## PC 20:5_22:5

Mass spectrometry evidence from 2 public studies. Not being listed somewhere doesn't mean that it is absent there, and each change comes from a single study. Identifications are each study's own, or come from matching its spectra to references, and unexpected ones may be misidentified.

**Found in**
- skeletal muscle (Danio rerio): 1 study
- bone marrow-derived macrophages (Mus musculus): 1 study

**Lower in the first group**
- bone marrow-derived macrophages from mice | hippuric acid pre-treatment vs none, both stimulated with LPS plus IFNγ | 1.5× (n=4)